Title: LURAP1L – Leucine rich adaptor protein 1-like, Homo sapiens

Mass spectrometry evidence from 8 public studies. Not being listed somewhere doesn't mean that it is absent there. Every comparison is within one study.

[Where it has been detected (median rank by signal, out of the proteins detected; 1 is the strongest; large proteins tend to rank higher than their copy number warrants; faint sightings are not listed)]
- skin fibroblasts: rank 2700 of 7300 (2 studies, 2400 to 3000)

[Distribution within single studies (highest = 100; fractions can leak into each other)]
- HCC70 cells 100, HCC1954 cells 78, BT-549 cells 68, HCC1187 cells 58, down to SK-BR-3 cells 29
- T47D cells 100, MCF7 cells 60, HCC1419 cells 57, MDA-MB-157 cells 47, down to BT-20 cells 26

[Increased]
- serum starvation (0.01% FBS, 1 day) vs complete medium, in proliferative early-passage human IMR90 lung fibroblasts: quantified only in Starvation (n=3)
- STARD7 shRNA knockdown vs control shRNA, in human MCF7 breast cancer cells: quantified only in STARD7 knockdown (n=3)
- IFN-γ (48 h) vs no IFN-γ, both with negative control siRNA, in human NCI-H1944 lung adenocarcinoma cells: 1.5-fold (n=3)
- 10 µM TBBPA vs DMSO (8 days), in in vitro differentiated human SGBS adipocytes: 1.8-fold (n=4)

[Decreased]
- iPSC 201B7 vs parental dermal fibroblasts, in human induced pluripotent stem cells 201B7 vs human dermal fibroblasts HDF1388 in culture: quantified only in Fibroblasts (n=3)
- rosiglitazone vs DMSO (4 days), in in vitro differentiated human SGBS adipocytes: 2-fold (n=4)
- 10 µM TBBPS vs DMSO (4 days), in in vitro differentiated human SGBS adipocytes: 2-fold (n=4)
- 10 µM TCBPS vs DMSO (8 days), in in vitro differentiated human SGBS adipocytes: 2.9-fold (n=4)